tRNA N6-adenosine threonylcarbamoyltransferase (tsaD) in Bacillus subtilis

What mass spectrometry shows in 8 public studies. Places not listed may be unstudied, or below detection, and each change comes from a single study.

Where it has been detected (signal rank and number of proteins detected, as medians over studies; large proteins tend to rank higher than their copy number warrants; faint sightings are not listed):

- cultured cells | rank 670 of 1700 (6 studies, 370 to 1100)
- spores | rank 930 of 1800 (1 study)
- pellicle biofilm | rank 1200 of 2500 (1 study)

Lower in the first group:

- Bacillus subtilis PY79 wild-type cells; 3% ethanol (60 min) vs untreated: 1.7× (n=3)
- Bacillus subtilis PY79 cells with clean deletion of rsbRA-rsbS and all other stressosome components; 3% ethanol (60 min) vs untreated, in stressosome deletion strain: 1.8× (n=3)
- Bacillus subtilis PY79 cells with stop codons in rsbRA and rsbS and deletion of other stressosome components; 3% ethanol (60 min) vs untreated, in rsbRA/rsbS stop-codon strain: 2× (n=3)